Title: Library-matched metabolites in a cultured environmental isolate of Penicillium expansum

An environmental strain of Penicillium expansum, a blue mould known for spoiling stored fruit, was collected from the Geneva region or Haute-Savoie and grown in culture. Extracts were analysed by reversed-phase liquid chromatography with high-resolution tandem mass spectrometry, and compounds were named by matching their fragment spectra to reference libraries.

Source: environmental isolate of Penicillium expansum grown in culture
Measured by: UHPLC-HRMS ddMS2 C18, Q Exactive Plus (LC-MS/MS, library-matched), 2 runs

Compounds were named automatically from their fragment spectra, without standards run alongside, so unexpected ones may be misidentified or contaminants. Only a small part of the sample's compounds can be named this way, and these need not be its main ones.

{"molecule": "pyroGlu-Pro", "runs identified in": "2/2"}
{"molecule": "Roquefortine D", "runs identified in": "2/2"}
{"molecule": "Tetrahydroharman-3-carboxylic acid", "runs identified in": "2/2"}
{"molecule": "Pyroglutamylvaline", "runs identified in": "1/2"}

Roquefortine D belongs to the roquefortine family of indole alkaloids, which are well documented from this species. Small cyclised peptides such as pyroGlu-Pro and pyroglutamylvaline may partly come from peptides in the growth medium, not from fungal biosynthesis.